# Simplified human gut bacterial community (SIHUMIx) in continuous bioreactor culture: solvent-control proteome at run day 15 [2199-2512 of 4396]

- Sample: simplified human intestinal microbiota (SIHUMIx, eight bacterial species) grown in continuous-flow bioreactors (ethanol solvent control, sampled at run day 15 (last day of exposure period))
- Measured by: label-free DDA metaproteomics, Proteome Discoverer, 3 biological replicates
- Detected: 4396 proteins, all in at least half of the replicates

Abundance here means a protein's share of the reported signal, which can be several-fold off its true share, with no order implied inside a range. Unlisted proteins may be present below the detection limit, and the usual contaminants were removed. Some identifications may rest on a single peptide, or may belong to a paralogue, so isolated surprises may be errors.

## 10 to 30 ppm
Id,Protein,Matched species
A0A6P1YTP1,ATP-binding cassette domain-containing protein OS,
A0A6P1YUI3,Aspartate carbamoyltransferase OS,
A0A6P1YV36,Glutaconyl-CoA decarboxylase subunit beta OS,
A0A6P1YV46,Ion-translocating oxidoreductase complex subunit C OS,
A0A6P1YV55,DUF362 domain-containing protein OS,
A0A6P1YV88,"dTDP-glucose 4,6-dehydratase OS",
A0A6P1YVP6,Ion-translocating oxidoreductase complex subunit B OS,
A0A6P1YW15,30S ribosomal protein S21 OS,
A0A6P1YWM2,Cyclodeaminase/cyclohydrolase family protein OS,
A0A6P1YWN9,Endosialidase OS,
A0A6P1YWX0,Orotate phosphoribosyltransferase OS,
A0A6P1YXI6,ATP synthase subunit alpha OS,
A0A6P1YZG0,"1,4-alpha-glucan branching enzyme GlgB OS",
A0A6P1YZZ4,Na+/H+ antiporter NhaC OS,
A0A6P1Z0F5,Sugar ABC transporter substrate-binding protein OS,
A0A6P1Z0F9,Ribosome hibernation promoting factor OS,
A0A6P1Z0P6,ABC transporter substrate-binding protein OS,
A0A6P1Z0Z7,S-adenosylmethionine synthase OS,
A0A6P1Z134,SPFH/Band 7/PHB domain protein OS,
A0A6P1Z1H4,V-type proton ATPase subunit E OS,
A0A6P1Z1S0,Helix-turn-helix transcriptional regulator OS,
A0A6P1Z1U2,Seryl-tRNA synthetase OS,
A0A6P1Z375,Chaperone protein DnaJ OS,
A0A6P1Z3F0,Adenylosuccinate lyase OS,
A0A6P1Z3Q6,Gfo/Idh/MocA family oxidoreductase OS,
A0A6P1Z4X6,HPr kinase/phosphorylase OS,
A0A6P1Z540,Lactonase family protein OS,
A0A6P1Z5P5,ABC transporter permease OS,
A0A6P1Z5R5,Inosine-5'-monophosphate dehydrogenase OS,
A0A6P1Z5R9,UPF0297 protein GXM18_20580 OS,
A0A6P1Z6Q3,NLPC_P60 domain-containing protein OS,
A0A6P1Z775,NAD(P)H-dependent oxidoreductase subunit E OS,
A0A6P1Z799,2-dehydro-3-deoxy-phosphogluconate aldolase OS,
A0A6P1Z7R1,FAD-dependent oxidoreductase OS,
A0A6P1Z839,30S ribosomal protein S18 OS,
A0A6P1Z891,[FeFe] hydrogenase H-cluster radical SAM maturase HydG OS,
A0A6P1Z8G2,Proline--tRNA ligase OS,
A0A6P1Z8N7,Citrate synthase OS,
A0A6P1Z9M7,ABC transporter substrate-binding protein OS,
A0A6P1ZA66,Ribosome-binding ATPase YchF OS,
A0A6P1ZBV7,"2,3-bisphosphoglycerate-independent phosphoglycerate mutase OS",
adk,Adenylate kinase,Escherichia coli
ANACAC_00898,"Oxidoreductase, short chain dehydrogenase/reductase family protein OS",Anaerostipes caccae
ANACAC_01051,"Transketolase, pyridine binding domain protein OS",Anaerostipes caccae
ANACAC_01149,Butyryl-CoA:acetate CoA-transferase,Anaerostipes caccae
ANACAC_01369,PTS system mannose/fructose/sorbose family IID component OS,Anaerostipes caccae
ANACAC_01728,"Alcohol dehydrogenase, iron-dependent OS",Anaerostipes caccae
ANACAC_02145,DAK1 domain protein OS,Anaerostipes caccae
ANACAC_02626,Oxidoreductase NAD-binding domain protein OS,Anaerostipes caccae
ANACAC_03474,Enoyl-CoA hydratase/isomerase family protein OS,Anaerostipes caccae
ANACAC_03530,Ferritin OS,Anaerostipes caccae
ANACAC_03621,DUF956 family protein,Anaerostipes caccae
argG,Argininosuccinate synthase OS,Anaerostipes caccae
argS,Arginine--tRNA ligase OS,Clostridium butyricum
aroK,Shikimate kinase,Bacteroides thetaiotaomicron
asnS,Asparagine--tRNA ligase,Escherichia coli
aspC,Aspartate aminotransferase,Escherichia coli
aspS,Aspartate--tRNA ligase OS,Clostridium butyricum
atpG,ATP synthase gamma chain,Escherichia coli
BT_0135,HipA-like kinase domain-containing protein,Bacteroides thetaiotaomicron
BT_0148,Putative hemolysin OS,Bacteroides thetaiotaomicron
BT_0163,Putative outer membrane protein OS,Bacteroides thetaiotaomicron
BT_0183,Glycoside hydrolase family 23 OS,Bacteroides thetaiotaomicron
BT_0215,Iron uptake regulatory protein OS,Bacteroides thetaiotaomicron
BT_0249,5-methyltetrahydrofolate--homocysteine methyltransferase or methionine synthase OS,Bacteroides thetaiotaomicron
BT_0321,Cytidine/deoxycytidylate deaminase OS,Bacteroides thetaiotaomicron
BT_0412,Putative Na+/sulfate symporter OS,Bacteroides thetaiotaomicron
BT_0439,SusC homolog OS,Bacteroides thetaiotaomicron
BT_0506,Beta-N-acetylhexosaminidase OS,Bacteroides thetaiotaomicron
BT_0560,Outer membrane efflux protein OS,Bacteroides thetaiotaomicron
BT_0576,OMP_b-brl_2 domain-containing protein OS,Bacteroides thetaiotaomicron
BT_0675,N-acetylglucosamine-6-phosphate deacetylase OS,Bacteroides thetaiotaomicron
BT_0685,Putative Na+/H+ exchanger OS,Bacteroides thetaiotaomicron
BT_0690,Two-component system response regulator OS,Bacteroides thetaiotaomicron
BT_0697,Putative phosphatase/phosphohexomutase OS,Bacteroides thetaiotaomicron
BT_0702,Chloramphenicol acetyltransferase (CAT-III) OS,Bacteroides thetaiotaomicron
BT_0728,Transcriptional regulator OS,Bacteroides thetaiotaomicron
BT_0729,Transcriptional regulator OS,Bacteroides thetaiotaomicron
BT_0739,OMP_b-brl_2 domain-containing protein OS,Bacteroides thetaiotaomicron
BT_0754,SusC homolog OS,Bacteroides thetaiotaomicron
BT_0785a,Uncharacterized protein,Bacteroides thetaiotaomicron
BT_0822,Putative metallo-beta-lactamase superfamily hydrolase OS,Bacteroides thetaiotaomicron
BT_0832,O-phosphoserine phosphohydrolase OS,Bacteroides thetaiotaomicron
BT_0884,Outer membrane efflux protein oprM OS,Bacteroides thetaiotaomicron
BT_0905,TPR_REGION domain-containing protein OS,Bacteroides thetaiotaomicron
BT_0912,DNA-binding protein HU OS,Bacteroides thetaiotaomicron
BT_0946,Uncharacterized protein,Bacteroides thetaiotaomicron
BT_1015,Putative oxidoreductase OS,Bacteroides thetaiotaomicron
BT_1043,SusD homolog OS,Bacteroides thetaiotaomicron
BT_1046,SusC homolog OS,Bacteroides thetaiotaomicron
BT_1049,Putative patatin-like protein OS,Bacteroides thetaiotaomicron
BT_1050,"Coagulation factor 5/8 type, C-terminal OS",Bacteroides thetaiotaomicron
BT_1070,Predicted phosphoadenosine phosphosulfate reductase OS,Bacteroides thetaiotaomicron
BT_1084,DUF4923 domain-containing protein OS,Bacteroides thetaiotaomicron
BT_1109,Ferritin OS,Bacteroides thetaiotaomicron
BT_1118,SusD homolog OS,Bacteroides thetaiotaomicron
BT_1119,SusC homolog OS,Bacteroides thetaiotaomicron
BT_1154,ATP-independent RNA helicase OS,Bacteroides thetaiotaomicron
BT_1202,UDP-N-acetylglucosamine 2-epimerase OS,Bacteroides thetaiotaomicron
BT_1236,"2,3-cyclic-nucleotide 2-phosphodiesterase OS",Bacteroides thetaiotaomicron
BT_1274,L-fuculose-1-phosphate aldolase OS,Bacteroides thetaiotaomicron
BT_1308,Clostripain-related protein OS,Bacteroides thetaiotaomicron
BT_1443,8-amino-7-oxononanoate synthase OS,Bacteroides thetaiotaomicron
BT_1444,Putative biotin synthesis-related fusion protein OS,Bacteroides thetaiotaomicron
BT_1464,"Putative acetyltransferase, (GNAT) family OS",Bacteroides thetaiotaomicron
BT_1482,Two-component system response regulator OS,Bacteroides thetaiotaomicron
BT_1494,Fer4_19 domain-containing protein OS,Bacteroides thetaiotaomicron
BT_1540,Transcriptional regulator OS,Bacteroides thetaiotaomicron
BT_1557,DUF4943 domain-containing protein,Bacteroides thetaiotaomicron
BT_1630,SusD homolog OS,Bacteroides thetaiotaomicron
BT_1632,Chitinase OS,Bacteroides thetaiotaomicron
BT_1635,"Two-component system sensor histidine kinase/response regulator, hybrid (One-component system) OS",Bacteroides thetaiotaomicron
BT_1662,Putative molybdenum transport ATP-binding protein OS,Bacteroides thetaiotaomicron
BT_1667,Uncharacterized protein,Bacteroides thetaiotaomicron
BT_1696,Oxaloacetate decarboxylase beta chain OS,Bacteroides thetaiotaomicron
BT_1765,"Levanase (2,6-beta-D-fructofuranosidase) OS",Bacteroides thetaiotaomicron
BT_1797,Putative transcriptional regulator OS,Bacteroides thetaiotaomicron
BT_1807,"Conserved protein, with rhomboid family domain OS",Bacteroides thetaiotaomicron
BT_1815,Low-specificity L-threonine aldolase OS,Bacteroides thetaiotaomicron
BT_1844,"Transcriptional regulator, putative iron uptake regulation protein OS",Bacteroides thetaiotaomicron
BT_1887,Putative RNA-binding protein rbpA OS,Bacteroides thetaiotaomicron
BT_1914,Thioredoxin OS,Bacteroides thetaiotaomicron
BT_1924,Putative metal-dependent hydrolase OS,Bacteroides thetaiotaomicron
BT_1957,DUF4465 domain-containing protein,Bacteroides thetaiotaomicron
BT_1968,Transcriptional regulator OS,Bacteroides thetaiotaomicron
BT_1975,tRNA nucleotidyltransferase OS,Bacteroides thetaiotaomicron
BT_1977,DUF3843 family protein,Bacteroides thetaiotaomicron
BT_1986,Ribose-5-phosphate isomerase OS,Bacteroides thetaiotaomicron
BT_2046,Putative cardiolipin synthetase OS,Bacteroides thetaiotaomicron
BT_2057,Uncharacterized protein,Bacteroides thetaiotaomicron
BT_2075,Acyl-ACP thioesterase OS,Bacteroides thetaiotaomicron
BT_2080,UPF0597 protein BT_2080,Bacteroides thetaiotaomicron
BT_2089,DNA topoisomerase OS,Bacteroides thetaiotaomicron
BT_2133,LPS-assembly protein LptD central domain-containing protein,Bacteroides thetaiotaomicron
BT_2170,Lipoprotein,Bacteroides thetaiotaomicron
BT_2204,Putative transmembrane protein OS,Bacteroides thetaiotaomicron
BT_2210,DUF86 domain-containing protein,Bacteroides thetaiotaomicron
BT_2237,Putative MmcQ-like protein OS,Bacteroides thetaiotaomicron
BT_2369,Putative lipoprotein OS,Bacteroides thetaiotaomicron
BT_2407,NAD-utilizing dehydrogenase OS,Bacteroides thetaiotaomicron
BT_2420,Histidine kinase OS,Bacteroides thetaiotaomicron
BT_2435,MarR family transcriptional regulator OS,Bacteroides thetaiotaomicron
BT_2543,Riboflavin biosynthesis protein OS,Bacteroides thetaiotaomicron
BT_2553,AAA-ATPase_like domain-containing protein OS,Bacteroides thetaiotaomicron
BT_2559,SusD homolog OS,Bacteroides thetaiotaomicron
BT_2632,Glycoside hydrolase family 125 protein,Bacteroides thetaiotaomicron
BT_2777,Dynamin N-terminal domain-containing protein,Bacteroides thetaiotaomicron
BT_2793,Putative MFS transporter OS,Bacteroides thetaiotaomicron
BT_2796,YfhO family protein,Bacteroides thetaiotaomicron
BT_2810,Metallophosphoesterase OS,Bacteroides thetaiotaomicron
BT_2823,BACON domain-containing protein,Bacteroides thetaiotaomicron
BT_2904,SusD homolog OS,Bacteroides thetaiotaomicron
BT_2905,SusC homolog OS,Bacteroides thetaiotaomicron
BT_2907,Glycosyltransferase-like protein OS,Bacteroides thetaiotaomicron
BT_2932,Transcriptional regulator OS,Bacteroides thetaiotaomicron
BT_2939,Putative transcriptional regulator OS,Bacteroides thetaiotaomicron
BT_2944,Putative UDP-N-acetylglucosamine 2-epimerase OS,Bacteroides thetaiotaomicron
BT_2959,Glycosyl hydrolase family 43 protein OS,Bacteroides thetaiotaomicron
BT_3075,NAD-dependent epimerase/dehydratase family protein OS,Bacteroides thetaiotaomicron
BT_3168,Putative Fe-S oxidoreductase OS,Bacteroides thetaiotaomicron
BT_3183,DUF4884 domain-containing protein,Bacteroides thetaiotaomicron
BT_3259,DUF3836 domain-containing protein,Bacteroides thetaiotaomicron
BT_3264,Putative pyrophosphatase OS,Bacteroides thetaiotaomicron
BT_3317,WbqC family protein,Bacteroides thetaiotaomicron
BT_3326,tRNA-dihydrouridine synthase OS,Bacteroides thetaiotaomicron
BT_3334,"Two-component system sensor histidine kinase/response regulator, hybrid (One-component system) OS",Bacteroides thetaiotaomicron
BT_3363,Lipopolysaccharide core biosynthesis protein LpsA OS,Bacteroides thetaiotaomicron
BT_3400,Putative transmembrane protein OS,Bacteroides thetaiotaomicron
BT_3418,Putative thiol:disulfide interchange protein OS,Bacteroides thetaiotaomicron
BT_3453,Penicillin-binding protein OS,Bacteroides thetaiotaomicron
BT_3463,DUF4292 domain-containing protein,Bacteroides thetaiotaomicron
BT_3477,Glutaminase A OS,Bacteroides thetaiotaomicron
BT_3482,IPT/TIG domain-containing protein OS,Bacteroides thetaiotaomicron
BT_3487,Arylsulfatase (Aryl-sulfate sulphohydrolase) OS,Bacteroides thetaiotaomicron
BT_3504,IPT/TIG domain-containing protein OS,Bacteroides thetaiotaomicron
BT_3519,SusC homolog OS,Bacteroides thetaiotaomicron
BT_3520,SusD homolog OS,Bacteroides thetaiotaomicron
BT_3586,Putative dehydrogenase OS,Bacteroides thetaiotaomicron
BT_3618,ATPase,Bacteroides thetaiotaomicron
BT_3715,NigD-like protein,Bacteroides thetaiotaomicron
BT_3728,Riboflavin biosynthesis protein RibD OS,Bacteroides thetaiotaomicron
BT_3736,YtxH domain-containing protein,Bacteroides thetaiotaomicron
BT_3790,DUF1735 domain-containing protein,Bacteroides thetaiotaomicron
BT_3793,Lipoprotein,Bacteroides thetaiotaomicron
BT_3832,DUF177 domain-containing protein,Bacteroides thetaiotaomicron
BT_3889,Subtilisin-like serine protease OS,Bacteroides thetaiotaomicron
BT_3898,TonB,Bacteroides thetaiotaomicron
BT_3960,"Alpha-1,2-mannosidase-like protein OS",Bacteroides thetaiotaomicron
BT_3963,Glycoside hydrolase family 92 OS,Bacteroides thetaiotaomicron
BT_3985,"Glycoside hydrolase Family 18, chitinase_18",Bacteroides thetaiotaomicron
BT_3988,Putative peptidoglycan bound protein OS,Bacteroides thetaiotaomicron
BT_4100,Putative lipoprotein OS,Bacteroides thetaiotaomicron
BT_4124,"Two-component system sensor histidine kinase/response regulator, hybrid (One-component system) OS",Bacteroides thetaiotaomicron
BT_4145,"Glycoside hydrolase family 2, sugar binding protein OS",Bacteroides thetaiotaomicron
BT_4159,Uncharacterized protein,Bacteroides thetaiotaomicron
BT_4189,Gliding motility lipoprotein GldB,Bacteroides thetaiotaomicron
BT_4190,Putative S-adenosylmethionine-dependent methytransferase OS,Bacteroides thetaiotaomicron
BT_4199,Putative transcriptional regulator OS,Bacteroides thetaiotaomicron
BT_4229,Putative transcriptional regulator OS,Bacteroides thetaiotaomicron
BT_4261,DUF4847 domain-containing protein,Bacteroides thetaiotaomicron
BT_4332,3'-5' exonuclease-like protein OS,Bacteroides thetaiotaomicron
BT_4335,Outer membrane lipoprotein-sorting protein,Bacteroides thetaiotaomicron
BT_4344,DUF4011 domain-containing protein,Bacteroides thetaiotaomicron
BT_4370,Putative hemolysin OS,Bacteroides thetaiotaomicron
BT_4402,RNA polymerase ECF-type sigma factor OS,Bacteroides thetaiotaomicron
BT_4453,"6-carboxy-5,6,7,8-tetrahydropterin synthase OS",Bacteroides thetaiotaomicron
BT_4469,Uracil-DNA glycosylase family protein,Bacteroides thetaiotaomicron
BT_4493,Putative sugar nucleotide epimerase OS,Bacteroides thetaiotaomicron
BT_4507,Beta-lactamase OS,Bacteroides thetaiotaomicron
BT_4520,Putative type I restriction enzyme S.BthVORF4518AP OS,Bacteroides thetaiotaomicron
BT_4543,Putative type I restriction enzyme specificity protein OS,Bacteroides thetaiotaomicron
BT_4556,NfeD domain-containing protein OS,Bacteroides thetaiotaomicron
BT_4600,AAA-ATPase_like domain-containing protein OS,Bacteroides thetaiotaomicron
BT_4627,Site-specific DNA-methyltransferase (adenine-specific) OS,Bacteroides thetaiotaomicron
BT_4630,HTH domain-containing protein,Bacteroides thetaiotaomicron
BT_4698,DUF488 family protein,Bacteroides thetaiotaomicron
BT_4716,Redox-sensitive transcriptional activator OS,Bacteroides thetaiotaomicron
BT_p548204,SprT-like domain-containing protein OS,Bacteroides thetaiotaomicron
BT_p548232,Uncharacterized protein,Bacteroides thetaiotaomicron
buk,Probable butyrate kinase OS,Clostridium butyricum
chuR,Serine-type anaerobic sulfatase-maturating enzyme,Bacteroides thetaiotaomicron
CLORAM_01069,Uncharacterized protein,Thomasclavelia ramosa
CLORAM_01480,Ferritin OS,Thomasclavelia ramosa
CLORAM_02330,IreB family regulatory phosphoprotein OS,Thomasclavelia ramosa
CLORAM_02604,NlpC/P60 family protein OS,Thomasclavelia ramosa
CLORAM_03199,Desulfoferrodoxin OS,Thomasclavelia ramosa
clpX,ATP-dependent Clp protease ATP-binding subunit ClpX OS,Clostridium butyricum
CLP_0102,Rubrerythrin OS,Clostridium butyricum
CLP_0858,UPF0371 protein CLP_0858 OS,Clostridium butyricum
CLP_1260,2-dehydro-3-deoxyphosphogluconate aldolase/4-hydroxy-2-oxoglutarate aldolase OS,Clostridium butyricum
CLP_1393,FAD-dependent pyridine nucleotide-disulphide oxidoreductase OS,Clostridium butyricum
CLP_1715,Mannonate dehydratase OS,Clostridium butyricum
CLP_2485,Phosphocarrier protein HPr OS,Clostridium butyricum
CLP_3197,"Transketolase, thiamine diphosphate binding subunit OS",Clostridium butyricum
CLP_3852,"Electron transfer flavoprotein, beta subunit OS",Clostridium butyricum
crp,DNA-binding transcriptional dual regulator CRP,Escherichia coli
cysD,Sulfate adenylyltransferase subunit 2 OS,Clostridium butyricum
frwD,PTS system fructose-like EIIB component 3,Escherichia coli
gap,Glyceraldehyde 3-phosphate dehydrogenase C OS,Bifidobacterium longum
gatB,PTS system galactitol-specific EIIB component,Escherichia coli
gatD,Galactitol 1-phosphate 5-dehydrogenase,Escherichia coli
gatY,D-tagatose-bisphosphate aldolase class II OS,Anaerostipes caccae
glgB,"1,4-alpha-glucan branching enzyme GlgB OS",Anaerostipes caccae
gltX,Glutamate--tRNA ligase,Escherichia coli
groL,60 kDa chaperonin OS,Thomasclavelia ramosa
grpE,Protein GrpE OS,Thomasclavelia ramosa
guaB,Inosine-5'-monophosphate dehydrogenase OS,Clostridium butyricum
hisA,1-(5-phosphoribosyl)-5-[(5-phosphoribosylamino)methylideneamino] imidazole-4-carboxamide isomerase,Bacteroides thetaiotaomicron
ilvC,Ketol-acid reductoisomerase (NADP(+)) OS,Thomasclavelia ramosa
ispH,4-hydroxy-3-methylbut-2-enyl diphosphate reductase,Bacteroides thetaiotaomicron
katG,Catalase-peroxidase,Escherichia coli
kduD,2-deoxy-D-gluconate 3-dehydrogenase OS,Clostridium butyricum
kduD,2-dehydro-3-deoxy-D-gluconate 5-dehydrogenase,Escherichia coli
ldh,L-lactate dehydrogenase OS,Clostridium butyricum
lolD,Lipoprotein-releasing system ATP-binding protein LolD,Bacteroides thetaiotaomicron
lon,Lon protease OS,Thomasclavelia ramosa
manA,Mannose-6-phosphate isomerase OS,Anaerostipes caccae
menG,Demethylmenaquinone methyltransferase,Bacteroides thetaiotaomicron
miaA2,tRNA dimethylallyltransferase 2,Bacteroides thetaiotaomicron
ompT,Protease 7,Escherichia coli
pdxB,Erythronate-4-phosphate dehydrogenase,Bacteroides thetaiotaomicron
pdxJ,Pyridoxine 5'-phosphate synthase,Escherichia coli
pth,Peptidyl-tRNA hydrolase,Bacteroides thetaiotaomicron
purM,Phosphoribosylformylglycinamidine cyclo-ligase OS,Clostridium butyricum
pyrE,Orotate phosphoribosyltransferase OS,Clostridium butyricum
raiA,Ribosome hibernation promoting factor OS,Anaerostipes caccae
rne,Ribonuclease E,Escherichia coli
rplA,50S ribosomal protein L1 OS,Thomasclavelia ramosa
rplB,50S ribosomal protein L2 OS,Anaerostipes caccae
rplC,50S ribosomal protein L3 OS,Anaerostipes caccae
rplC,50S ribosomal protein L3 OS,Clostridium butyricum
rplF,50S ribosomal protein L6 OS,Anaerostipes caccae
rplO,50S ribosomal protein L15 OS,Clostridium butyricum
rplP,50S ribosomal protein L16 OS,Anaerostipes caccae
rplP,Large ribosomal subunit protein uL16,Escherichia coli
rplS,50S ribosomal protein L19 OS,Anaerostipes caccae
rplV,50S ribosomal protein L22 OS,Anaerostipes caccae
rplW,50S ribosomal protein L23 OS,Thomasclavelia ramosa
rplX,50S ribosomal protein L24 OS,Thomasclavelia ramosa
rpmC,Large ribosomal subunit protein uL29,Escherichia coli
rpmC,50S ribosomal protein L29 OS,Anaerostipes caccae
rpsB,30S ribosomal protein S2 OS,Thomasclavelia ramosa
rpsH,30S ribosomal protein S8 OS,Thomasclavelia ramosa
rpsH,30S ribosomal protein S8 OS,Clostridium butyricum
rpsH,Small ribosomal subunit protein uS8,Escherichia coli
rpsI,30S ribosomal protein S9 OS,Thomasclavelia ramosa
rpsJ,30S ribosomal protein S10 OS,Clostridium butyricum
rpsL,30S ribosomal protein S12 OS,Clostridium butyricum
rpsL,Small ribosomal subunit protein uS12,Escherichia coli
rpsM,30S ribosomal protein S13 OS,Anaerostipes caccae
rpsO,30S ribosomal protein S15 OS,Anaerostipes caccae
rpsS,30S ribosomal protein S19 OS,Thomasclavelia ramosa
secA,Protein translocase subunit SecA OS,Clostridium butyricum
secB,Protein-export protein SecB,Escherichia coli
serS,Seryl-tRNA synthetase OS,Clostridium butyricum
slp,Outer membrane protein Slp,Escherichia coli
smpB,SsrA-binding protein,Bacteroides thetaiotaomicron
tatA,Sec-independent protein translocase protein TatA OS,Bacteroides thetaiotaomicron
tdcB,L-threonine dehydratase catabolic TdcB,Escherichia coli
tgt,Queuine tRNA-ribosyltransferase OS,Bacteroides thetaiotaomicron
thiE,Thiamine-phosphate synthase,Bacteroides thetaiotaomicron
trmD,tRNA (guanine-N(1)-)-methyltransferase,Bacteroides thetaiotaomicron
truB,tRNA pseudouridine synthase B,Bacteroides thetaiotaomicron
tsf,Elongation factor Ts OS,Thomasclavelia ramosa
tsf,Elongation factor Ts OS,Clostridium butyricum
tsf,Elongation factor Ts OS,Anaerostipes caccae
uppS,Isoprenyl transferase,Bacteroides thetaiotaomicron
uspF,Universal stress protein F,Escherichia coli
xpt,Xanthine phosphoribosyltransferase,Bacteroides thetaiotaomicron
ydfG,NADP-dependent 3-hydroxy acid dehydrogenase YdfG,Escherichia coli
ydfZ,Putative selenoprotein YdfZ,Escherichia coli
ygeX,Diaminopropionate ammonia-lyase,Escherichia coli
yqjI,Transcriptional regulator YqjI,Escherichia coli
zapB,Cell division protein ZapB,Escherichia coli